# Homo sapiens RIPK2 Receptor-interacting serine/threonine-protein kinase 2 (entries 1 to 178 of 357)

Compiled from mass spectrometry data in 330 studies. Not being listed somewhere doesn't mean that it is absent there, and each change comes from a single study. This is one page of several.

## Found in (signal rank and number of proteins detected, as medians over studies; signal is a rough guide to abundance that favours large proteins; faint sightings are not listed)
- HCCLM3 cells  #1100 of 5800 (1 study)
- ovarian clear cell carcinoma cells  #1400 of 6100 (1 study)
- mature monocyte-derived dendritic cells (Homo sapiens with human herpesvirus 2)  #1300 of 3800 (1 study)
- NCI-H2030 cells  #1700 of 6200 (1 study)
- RKO cells  #1600 of 5900 (7 studies, 1100 to 2400)
- HK-2 cells (Homo sapiens with Severe acute respiratory syndrome coronavirus 2)  #1400 of 4300 (1 study)
- mature monocyte-derived dendritic cells (Homo sapiens with human herpesvirus 1)  #1400 of 3800 (1 study)
- NCI-H1568 cells  #1900 of 7200 (1 study)
- monocyte-derived mature dendritic cells (Homo sapiens with Human alphaherpesvirus 1)  #1400 of 3900 (1 study)
- monocyte-derived mature dendritic cells (Homo sapiens with Human alphaherpesvirus 2)  #1400 of 3900 (1 study)
- mature monocyte-derived dendritic cells  #1400 of 3800 (1 study)
- cholangiocytes  #2100 of 7500 (1 study)
- monocyte-derived mature dendritic cells  #1600 of 3900 (1 study)
- renal proximal tubular epithelial cells (Homo sapiens with BK polyomavirus)  #2200 of 7500 (1 study)
- HLE-B3 cells  #1800 of 4600 (1 study)
- luminal progenitor cells  #2000 of 5800 (1 study)
- SK-N-SH cells (Homo sapiens with Severe acute respiratory syndrome coronavirus 2)  #1800 of 4600 (1 study)
- renal proximal tubular epithelial cells  #2300 of 7500 (1 study)
- skeletal muscle fibers  #1500 of 3200 (1 study)
- IGROV1 cells  #2000 of 5200 (1 study)
- iPSC-derived macrophages  #2400 of 7200 (2 studies, 2100 to 2700)
- A-498 cells  #2100 of 5300 (2 studies, 1600 to 2500)
- HFFF-TERT fibroblasts (Homo sapiens with human cytomegalovirus)  #2300 of 5800 (1 study)
- JJN-3 cells  #2800 of 8400 (1 study)
- LPS141 cells  #2500 of 6600 (1 study)
- monocyte-derived macrophages  #2400 of 5700 (5 studies, 1900 to 3000)
- WI-38 cells  #1600 of 2500 (1 study)
- THP-1 macrophages (Homo sapiens with Vaccinia virus)  #2700 of 7200 (1 study)
- KG-1 cells  #2500 of 6000 (1 study)
- macrophages  #2000 of 3600 (2 studies, 1300 to 2600)
- SW1463 cells  #3000 of 8600 (1 study)
- low-grade serous ovarian cancer cells  #1900 of 3400 (1 study)
- A549 cells (Homo sapiens with Simian adenovirus Y25 with Severe acute respiratory syndrome coronavirus 2)  #2600 of 6400 (1 study)
- PC-3 cells  #2700 of 6600 (8 studies, middle half 2600 to 3100)
- colon cancer cells  #2600 of 6100 (1 study)
- low-grade serous ovarian carcinoma cell lines  #2500 of 5500 (1 study)
- MRC-5 cells (Homo sapiens with Simian adenovirus Y25 with Severe acute respiratory syndrome coronavirus 2)  #2600 of 5900 (1 study)
- MRC-5 cells  #2600 of 5900 (1 study)
- liver endothelial cells  #3200 of 8400 (1 study)
- K029A cells  #2700 of 6300 (1 study)
- HFFF2 cells (Homo sapiens with Human betaherpesvirus 5)  #2900 of 6800 (1 study)
- HFFF2 cells  #2900 of 6700 (1 study)
- coronary artery smooth muscle cells  #2200 of 4000 (1 study)
- U-87 MG cells  #3100 of 7900 (2 studies, 2900 to 3400)
- SNU-C5 cells (Homo sapiens with Escherichia coli)  #3400 of 9100 (1 study)
- dermal lymphatic endothelial cells  #2400 of 4600 (1 study)
- HMC3 cells  #3200 of 8200 (1 study)
- BJ-5ta cells  #2900 of 6400 (1 study)
- BT-549 cells  #3000 of 7000 (3 studies, 2900 to 4100)
- SNU-C5 cells  #3200 of 8000 (1 study)
- epithelial cells  #1900 of 2900 (1 study)
- mesenchymal stem cells  #3100 of 7200 (2 studies, 2500 to 3600)
- tumor  #2900 of 6200 (1 study)
- JHOC-5 cells  #3000 of 6900 (2 studies, 2600 to 3400)
- 1321N1 cells  #3900 of 11000 (1 study)
- KBM-7 cells  #3200 of 7500 (1 study)
- SK-OV-3 cells  #2600 of 4800 (3 studies, 2000 to 3100)
- blood platelets  #2400 of 4100 (1 study)
- foreskin fibroblasts  #3200 of 7200 (1 study)
- OCI-Ly1 cells  #3400 of 7900 (1 study)
- HFFF-TERT fibroblasts (Homo sapiens with Human betaherpesvirus 5)  #3400 of 7800 (1 study)
- kidney tubular epithelial cells  #3800 of 9200 (1 study)
- hTERT RPE-1 cells  #3500 of 7800 (2 studies, 2900 to 4000)
- cardiac endothelial cells  #3600 of 8400 (1 study)
- platelets  #2300 of 3500 (3 studies, 1700 to 2800)
- articular chondrocytes  #3400 of 7200 (1 study)
- placenta barrier model  #3300 of 7000 (1 study)
- organotypic epidermis  #3300 of 6700 (1 study)
- bone marrow mesenchymal stem cells  #3400 of 7100 (1 study)
- MDA-MB-468 cells  #4200 of 11000 (1 study)
- HUVEC  #3500 of 7500 (4 studies, 2900 to 5900)
- VCaP cells  #3200 of 6300 (2 studies, 2200 to 4300)
- ES-2 cells  #2800 of 4800 (1 study)
- THP-1 macrophages  #3000 of 5500 (3 studies, 2400 to 3000)
- SK-MEL-147 cells  #3600 of 8000 (1 study)
- MV4-11 cells  #3500 of 7400 (3 studies, 3300 to 5500)
- SKOV3-IP1 cells  #3300 of 6300 (1 study)
- fibroblasts (Homo sapiens with Murine respirovirus)  #3600 of 7300 (1 study)
- Ishikawa cells  #3400 of 6800 (1 study)
- Panc 10.05 cells  #3100 of 5500 (1 study)
- Calu-3 cells (Homo sapiens with Severe acute respiratory syndrome coronavirus 2)  #3700 of 7500 (2 studies, 2700 to 4600)
- blood outgrowth endothelial cells  #3900 of 8300 (1 study)
- MCF7 and T47D cells  #3600 of 7400 (1 study)
- DKFZ-BT40 cells  #3200 of 5600 (1 study)
- HUVEC-CS cells  #3300 of 5900 (1 study)
- QBI-293 cells  #3600 of 7000 (1 study)
- brain endothelial cells  #4000 of 8500 (1 study)
- microglia  #3700 of 7200 (1 study)
- aortic endothelial cells  #4000 of 8600 (1 study)
- SK-MEL-28 cells  #4500 of 11000 (1 study)
- A549 cells  #3700 of 7300 (17 studies, middle half 3200 to 4700)
- lymphoma cell lines  #4200 of 9100 (1 study)
- osteoblasts  #3700 of 7100 (1 study)
- D283 Med cells  #4300 of 9600 (1 study)
- kidney endothelial cells  #4100 of 8500 (1 study)
- CD34+ hematopoietic stem/progenitor cells  #3700 of 7000 (1 study)
- LS180 cells  #4600 of 11000 (1 study)
- NCI-H929 cells  #4100 of 8500 (1 study)
- RC-K8 cells  #3900 of 7800 (1 study)
- BT40 cells  #3000 of 4600 (1 study)
- Mast97 cells  #4200 of 8700 (1 study)
- SUM159PT cells  #3400 of 5800 (2 studies, 3200 to 3600)
- lung endothelial cells  #4100 of 8500 (1 study)
- HEK293T cells  #3900 of 7400 (12 studies, middle half 3200 to 4300)
- MCF10A cells  #3900 of 7300 (4 studies, 3400 to 5100)
- TIG-3 cells  #3700 of 6700 (1 study)
- H460 cells  #3700 of 6500 (1 study)
- cancer-associated fibroblasts  #3700 of 6700 (2 studies, 3500 to 4000)
- HCT116 cells  #3800 of 7000 (14 studies, middle half 3200 to 4100)
- fibroblasts  #3900 of 7000 (2 studies, 3600 to 4200)
- A2780 cells  #3600 of 6100 (2 studies, 3400 to 3900)
- soleus muscle  #3500 of 5800 (1 study)
- cultured breast cell line  #3900 of 6900 (1 study)
- prostate cancer organoids  #3900 of 7100 (1 study)
- SH-SY5Y cells  #4000 of 7500 (3 studies, 3700 to 5500)
- MCF-7 cells  #4000 of 7300 (9 studies, middle half 3600 to 4400)
- THP-1 cells  #3800 of 6500 (2 studies, 3700 to 3900)
- iPSC-derived astrocytes  #3900 of 6900 (2 studies, 3600 to 4100)
- H441 cells  #4100 of 7700 (2 studies, 3800 to 4400)
- KURAMOCHI cells  #3300 of 5100 (1 study)
- SW620 cells  #4000 of 7300 (2 studies)
- trophoblast stem cells  #3400 of 5200 (2 studies, 2700 to 4100)
- iPSC-derived cardiomyocytes  #4400 of 8600 (2 studies, 1700 to 7000)
- KM12C cells  #3900 of 6800 (1 study)
- embryonic stem cells  #4300 of 8100 (2 studies, 3600 to 4900)
- iPSC-derived retinal pigment epithelium  #4100 of 7600 (1 study)
- HT-29 cells  #4500 of 9100 (3 studies, 3100 to 5900)
- breast  #3600 of 5900 (1 study)
- HEK293 Flp-In cells  #4400 of 8400 (1 study)
- prostate cancer cells  #4700 of 9600 (1 study)
- peripheral blood mononuclear cells  #3800 of 6300 (2 studies, 3400 to 4200)
- A549-hACE2 cells (Homo sapiens with Severe acute respiratory syndrome coronavirus 2)  #3900 of 6700 (1 study)
- HEK293 cells  #4400 of 8500 (10 studies, middle half 3900 to 4800)
- KM12SM cells  #4000 of 6700 (1 study)
- EGI-1 cells  #3700 of 5800 (1 study)
- H1299 cells  #4200 of 7500 (2 studies, 3500 to 4900)
- A375 cells  #4200 of 7600 (2 studies, 4000 to 4500)
- osteosarcoma cells  #4100 of 7100 (1 study)
- A549-hACE2 cells  #4000 of 6700 (1 study)
- PANC-1 cells  #4300 of 7800 (3 studies, 3200 to 4700)
- sperm  #4000 of 6800 (2 studies, 2700 to 5300)
- OECM-1 cells  #4000 of 6700 (1 study)
- SK-MEL-2 cells  #4000 of 6600 (1 study)
- NALM-6 cells  #4400 of 8100 (1 study)
- differentiated neural progenitor cells  #3800 of 5900 (1 study)
- pancreatic cancer cells  #4200 of 7000 (2 studies, 3200 to 5100)
- UM-UC-3 cells  #3600 of 5200 (1 study)
- dermal microvascular endothelial cells  #4100 of 6700 (2 studies, 3500 to 4600)
- NCI-H660 cells  #4900 of 9500 (1 study)
- MEL202 R625G-DEG cells  #4400 of 7900 (1 study)
- pleura  #3700 of 5500 (1 study)
- GP2d cells  #3900 of 6200 (1 study)
- MelJuSo cells  #4100 of 6700 (1 study)
- melanoma cells  #4300 of 7400 (1 study)
- SNU-423 cells  #4100 of 6600 (1 study)
- Hep3B2.1-7 cells  #4100 of 6600 (1 study)
- glioblastoma  #4000 of 6400 (3 studies, 1200 to 4200)
- HPAC cells  #4000 of 6100 (1 study)
- Hs 578T cells  #3800 of 5600 (2 studies, 3600 to 4000)
- dermal fibroblasts  #3900 of 5800 (5 studies, 2600 to 4600)
- SCaBER cells  #3700 of 5400 (1 study)
- Huh7 cells  #4900 of 9000 (4 studies, 4600 to 5400)
- embryoid bodies  #4400 of 7200 (1 study)
- Flp-In T-REx 293 cells  #4700 of 8300 (1 study)
- LP-1 cells  #4700 of 8100 (1 study)
- lung  #5100 of 9800 (2 studies, 4300 to 6000)
- MEG-01 cells  #4500 of 7400 (1 study)
- T47D cells  #4200 of 6400 (2 studies, 3900 to 4500)
- umbilical vein endothelial cells  #4100 of 6200 (2 studies, 4000 to 4200)
- A549-ACE2 cells (Homo sapiens with Severe acute respiratory syndrome coronavirus 2)  #4200 of 6300 (1 study)
- K562 cells  #4600 of 7700 (5 studies, 3500 to 4700)
- MDA-MB-231 cells  #5100 of 9300 (4 studies, 2600 to 5300)
- giant cell tumor of bone cells  #4400 of 7000 (1 study)
- HepG2 cells  #4800 of 8400 (4 studies, 2500 to 6700)
- EBC-1 cells  #4500 of 7100 (1 study)
- A431 cells  #4700 of 7900 (1 study)
- hESC-derived organoids  #4500 of 7200 (1 study)
- HL-60 cells  #4100 of 5900 (1 study)